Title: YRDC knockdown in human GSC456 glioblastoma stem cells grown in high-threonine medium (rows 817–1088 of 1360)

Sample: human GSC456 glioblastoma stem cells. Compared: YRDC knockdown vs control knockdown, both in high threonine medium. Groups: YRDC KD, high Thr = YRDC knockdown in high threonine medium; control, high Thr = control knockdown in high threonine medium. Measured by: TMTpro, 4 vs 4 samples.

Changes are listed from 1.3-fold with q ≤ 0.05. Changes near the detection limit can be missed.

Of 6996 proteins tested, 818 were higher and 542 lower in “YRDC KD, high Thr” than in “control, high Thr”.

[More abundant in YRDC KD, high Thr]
gene	protein id	fold	consistent replicates
HLA-A	P04439	1.5x	4/4
TECPR2	O15040	1.5x	4/4
NR2C2AP	Q86WQ0	1.5x	4/4
PEDS1	A5PLL7	1.5x	4/4
ATP1A1	P05023	1.5x	4/4
MT-ND1	P03886	1.5x	4/4
BPGM	P07738	1.5x	4/4
P4HB	P07237	1.5x	4/4
TMX4	Q9H1E5	1.5x	4/4
SLC25A13	Q9UJS0	1.5x	4/4
UQCRC1	P31930	1.5x	4/4
PKD2	Q13563	1.5x	4/4
POGLUT3	Q7Z4H8	1.5x	4/4
MCUB	Q9NWR8	1.5x	4/4
EPHX1	P07099	1.5x	4/4
NRP2	O60462	1.5x	4/4
OAS3	Q9Y6K5	1.5x	4/4
DLST	P36957	1.5x	4/4
GALNS	P34059	1.5x	4/4
SYP	H7C4W3	1.5x	4/4
HERC5	Q9UII4	1.5x	4/4
PLA2G15	Q8NCC3	1.5x	4/4
DHRSX	Q8N5I4	1.5x	4/4
PRCP	P42785	1.5x	4/4
BCAP29	Q9UHQ4	1.5x	4/4
XPC	Q01831	1.5x	4/4
TMEM179B	Q7Z7N9	1.5x	4/4
NDRG4	Q9ULP0	1.5x	4/4
PGM2L1	Q6PCE3	1.5x	4/4
PON2	A0A0J9YXF2	1.5x	4/4
DAP	P51397	1.5x	4/4
MANEAL	Q5VSG8	1.5x	4/4
CD276	Q5ZPR3	1.5x	4/4
GLRX	P35754	1.5x	4/4
SLC35F2	Q8IXU6	1.5x	4/4
BIN3	Q9NQY0	1.5x	4/4
NDUFA4	O00483	1.5x	4/4
ITGAV	P06756	1.5x	4/4
GPRC5B	Q9NZH0	1.5x	4/4
VWA5A	O00534	1.5x	4/4
LIMD1	C9JRJ5	1.5x	4/4
MTCH1	Q9NZJ7	1.5x	4/4
MECP2	P51608	1.5x	4/4
LAMP2	P13473	1.5x	4/4
NDUFA10	O95299	1.5x	4/4
NEDD9	Q14511	1.5x	4/4
ABCB10	Q9NRK6	1.5x	4/4
CISD1	Q9NZ45	1.5x	4/4
ACAA2	P42765	1.5x	4/4
LMBRD2	Q68DH5	1.5x	4/4
SYNM	O15061	1.5x	4/4
NUCB2	P80303	1.5x	4/4
CENPV	Q7Z7K6	1.4x	4/4
SLC26A6	Q9BXS9	1.4x	4/4
TOR1B	O14657	1.4x	4/4
RTN1	Q16799	1.4x	4/4
GBE1	Q04446	1.4x	4/4
COX6A1	P12074	1.4x	4/4
BCL2L13	Q9BXK5	1.4x	4/4
PALLD	Q8WX93	1.4x	4/4
DMXL1	F5H269	1.4x	4/4
IRAK4	A0A0R4J2F4	1.4x	4/4
CCM2	Q9BSQ5	1.4x	4/4
DPY19L3	K7ELH8	1.4x	4/4
LGALS1	P09382	1.4x	4/4
TRPM4	Q8TD43	1.4x	4/4
ENDOD1	O94919	1.4x	4/4
SLC2A1	P11166	1.4x	4/4
RAPGEF1	Q13905	1.4x	4/4
CPOX	P36551	1.4x	4/4
NDUFA3	O95167	1.4x	4/4
SIRPA	P78324	1.4x	4/4
NRBF2	Q96F24	1.4x	4/4
TWSG1	Q9GZX9	1.4x	4/4
ABR	Q12979	1.4x	4/4
ABCD1	P33897	1.4x	4/4
GGACT	Q9BVM4	1.4x	4/4
USF1	P22415	1.4x	4/4
ABHD16A	O95870	1.4x	4/4
NAGK	Q9UJ70	1.4x	4/4
TRIM21	P19474	1.4x	4/4
LPP	Q93052	1.4x	4/4
GSTZ1	G3V5T0	1.4x	4/4
VDAC2	P45880	1.4x	4/4
TMED5	Q9Y3A6	1.4x	4/4
DGLUCY	H0YB09	1.4x	4/4
ITPRID2	E9PHV5	1.4x	4/4
ERP44	Q9BS26	1.4x	4/4
DNM1	Q05193	1.4x	4/4
NDUFS8	O00217	1.4x	4/4
BLVRB	P30043	1.4x	4/4
SLC2A13	Q96QE2	1.4x	4/4
MINOS1	A0A087WU07	1.4x	4/4
IDS	P22304	1.4x	4/4
ALDH6A1	Q02252	1.4x	4/4
AK4	P27144	1.4x	4/4
B2M	P61769	1.4x	4/4
CMPK1	P30085	1.4x	4/4
MTCH2	Q9Y6C9	1.4x	4/4
RDH10	Q8IZV5	1.4x	4/4
CAP2	P40123	1.4x	4/4
C6orf203	A0A0D9SEI0	1.4x	4/4
RMDN2	Q96LZ7	1.4x	4/4
GAA	P10253	1.4x	4/4
CRAT	P43155	1.4x	4/4
ERAP2	Q6P179	1.4x	4/4
C1orf53	H7C0U6	1.4x	4/4
TAP1	Q03518	1.4x	4/4
AGFG2	O95081	1.4x	4/4
CD151	K4DIA7	1.4x	4/4
SLC25A6	P12236	1.4x	4/4
ASAP1	Q9ULH1	1.4x	4/4
SNX14	D6RJG9	1.4x	4/4
PARP9	Q8IXQ6	1.4x	4/4
ATP6V1C1	P21283	1.4x	4/4
G6PD	P11413	1.4x	4/4
SURF1	Q15526	1.4x	4/4
GSDME	O60443	1.4x	4/4
PMM1	Q92871	1.4x	4/4
SLC25A5	P05141	1.4x	4/4
CARHSP1	Q9Y2V2	1.4x	4/4
ATP1B2	P14415	1.4x	4/4
COMTD1	Q86VU5	1.4x	4/4
RIN1	Q13671	1.4x	4/4
PTDSS1	P48651	1.4x	4/4
MOCS1	Q9NZB8	1.4x	4/4
CIRBP	D6W5Y5	1.4x	4/4
SYT11	Q9BT88	1.4x	4/4
SFXN2	Q96NB2	1.4x	4/4
PDIA5	Q14554	1.4x	4/4
PTPRZ1	P23471	1.4x	4/4
SUMF1	Q8NBK3	1.4x	4/4
ADGRG1	Q9Y653	1.4x	4/4
TMED7-TICAM2	A0A0A6YYA0	1.4x	4/4
IQGAP1	P46940	1.4x	4/4
GSS	P48637	1.4x	4/4
FHIT	P49789	1.4x	4/4
PACS2	Q86VP3	1.4x	4/4

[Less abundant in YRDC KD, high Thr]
gene name	accession	fold	consistent replicates
TSEN54	Q7Z6J9	1.3x	4/4
E7EVH7	E7EVH7	1.3x	4/4
NSRP1	A0A024QZ33	1.3x	4/4
SAAL1	Q96ER3	1.3x	4/4
LRRC58	Q96CX6	1.3x	4/4
NEDD1	Q8NHV4	1.3x	4/4
MED29	B4DUA7	1.3x	4/4
ARGLU1	Q9NWB6	1.3x	4/4
NUDCD3	Q8IVD9	1.3x	4/4
DIS3L	Q8TF46	1.3x	4/4
METTL3	Q86U44	1.3x	4/4
CLUH	O75153	1.3x	4/4
DUS3L	Q96G46	1.3x	4/4
POU2F1	P14859	1.3x	4/4
RSRC2	Q7L4I2	1.3x	4/4
USP16	Q9Y5T5	1.3x	4/4
FAM208B	A0A2R8YH03	1.3x	4/4
MTFMT	Q96DP5	1.3x	4/4
NUP35	Q8NFH5	1.3x	4/4
USP22	Q9UPT9	1.3x	4/4
CACYBP	Q9HB71	1.3x	4/4
HSBP1	O75506	1.3x	4/4
NOP14	P78316	1.3x	4/4
GTPBP4	Q9BZE4	1.3x	4/4
CEP192	Q8TEP8	1.3x	4/4
ZNF732	B4DXR9	1.3x	4/4
POLR3F	Q9H1D9	1.3x	4/4
UCHL5	Q9Y5K5	1.3x	4/4
STMN1	P16949	1.3x	4/4
TRMT1L	Q7Z2T5	1.3x	4/4
PRIM1	P49642	1.3x	4/4
SBDS	Q9Y3A5	1.3x	4/4
PNMA8A	Q86V59	1.3x	4/4
NVL	O15381	1.3x	4/4
DUT	P33316	1.3x	4/4
MTHFD2	P13995	1.3x	4/4
FLNC	Q14315	1.3x	4/4
EBPL	Q9BY08	1.3x	4/4
TIPIN	H3BU04	1.3x	4/4
AXIN1	O15169	1.3x	4/4
SMARCB1	Q12824	1.3x	4/4
DCTPP1	Q9H773	1.3x	4/4
SERBP1	Q8NC51	1.3x	4/4
EPB41L2	O43491	1.3x	4/4
SKIC8	Q9GZS3	1.3x	4/4
VAMP4	O75379	1.3x	4/4
PINX1	Q96BK5	1.3x	4/4
TBRG4	Q969Z0	1.3x	4/4
ACLY	P53396	1.3x	4/4
EAF1	Q96JC9	1.3x	4/4
TBL3	Q12788	1.3x	4/4
CSE1L	P55060	1.3x	4/4
CUL4A	Q13619	1.3x	4/4
CWF19L1	Q69YN2	1.3x	4/4
FAM32A	Q9Y421	1.3x	4/4
SQLE	Q14534	1.3x	4/4
CDK5RAP1	Q96SZ6	1.3x	4/4
MCM6	Q14566	1.3x	4/4
HAUS2	Q9NVX0	1.3x	4/4
ZNF660	Q6AZW8	1.3x	4/4
SPICE1	Q8N0Z3	1.3x	4/4
DPH1	Q9BZG8	1.3x	4/4
DVL2	O14641	1.3x	4/4
GTF3C3	Q9Y5Q9	1.3x	4/4
TEX30	Q5JUR7	1.3x	4/4
NAA30	Q147X3	1.3x	4/4
HSPBP1	Q9NZL4	1.3x	4/4
RBM39	Q14498	1.3x	4/4
NFKBIB	G5E9C2	1.3x	4/4
IQCB1	Q15051	1.3x	4/4
HLTF	Q14527	1.3x	4/4
USP10	Q14694	1.3x	4/4
ATP5MF-PTCD1	G3V325	1.3x	4/4
DDX47	Q9H0S4	1.3x	4/4
TDP1	Q9NUW8	1.3x	4/4
SEPTIN6	Q14141	1.3x	4/4
FDPS	P14324	1.3x	4/4
UBE2E1	C9J2P0	1.3x	4/4
GTF3C4	Q9UKN8	1.3x	4/4
TBL1XR1	Q9BZK7	1.3x	4/4
FRG1	Q14331	1.3x	4/4
TMEM132A	Q24JP5	1.3x	4/4
C9orf78	Q9NZ63	1.3x	4/4
HIRIP3	Q9BW71	1.3x	4/4
HNRNPA0	Q13151	1.3x	4/4
MVK	F5H8H2	1.3x	4/4
NCAPD3	P42695	1.3x	4/4
TCF4	H3BTP3	1.3x	4/4
TMA16	H0Y9X1	1.3x	4/4
UBE2K	P61086	1.3x	4/4
ACTR5	Q9H9F9	1.3x	4/4
SLC7A11	Q9UPY5	1.3x	4/4
DRG1	Q9Y295	1.3x	4/4
TTC17	Q96AE7	1.3x	4/4
GTF3C1	Q12789	1.3x	4/4
MCM2	P49736	1.3x	4/4
KLHDC4	Q8TBB5	1.3x	4/4
PA2G4	Q9UQ80	1.3x	4/4
GTF3C2	Q8WUA4	1.3x	4/4
MOB1B	Q7L9L4	1.3x	4/4
PHF10	Q8WUB8	1.3x	4/4
RNASEH1	O60930	1.3x	4/4
ZNF316	A6NFI3	1.3x	4/4
XPNPEP3	Q9NQH7	1.3x	4/4
ELAC2	Q9BQ52	1.3x	4/4
DNAAF10	Q96MX6	1.3x	4/4
SLC16A1	P53985	1.3x	4/4
KHDC4	Q7Z7F0	1.3x	4/4
TSR1	Q2NL82	1.3x	4/4
DNAAF2	Q9NVR5	1.3x	4/4
TBC1D4	O60343	1.3x	4/4
TIMELESS	Q9UNS1	1.3x	4/4
MIEF1	B0QY95	1.3x	4/4
SOX2	P48431	1.3x	4/4
ATF7IP	Q6VMQ6	1.3x	4/4
PAPOLA	P51003	1.3x	4/4
FNBP4	Q8N3X1	1.3x	4/4
YJU2	Q9BW85	1.3x	4/4
AARSD1	Q9BTE6	1.3x	4/4
CEP85	Q6P2H3	1.3x	4/4
NFIX	Q14938	1.3x	4/4
ARRB1	P49407	1.3x	4/4
ORC6	Q9Y5N6	1.3x	4/4
ZBTB10	Q96DT7	1.3x	4/4
SAPCD2	Q86UD0	1.3x	4/4
DDX20	Q9UHI6	1.3x	4/4
PSAT1	Q9Y617	1.3x	4/4
CENPE	Q02224	1.3x	4/4
PDCD4	Q53EL6	1.3x	4/4
RAB11FIP1	Q6WKZ4	1.3x	4/4
UBXN7	O94888	1.3x	4/4
SFSWAP	Q12872	1.3x	4/4
ELOVL5	Q9NYP7	1.3x	4/4
EXOSC8	Q96B26	1.3x	4/4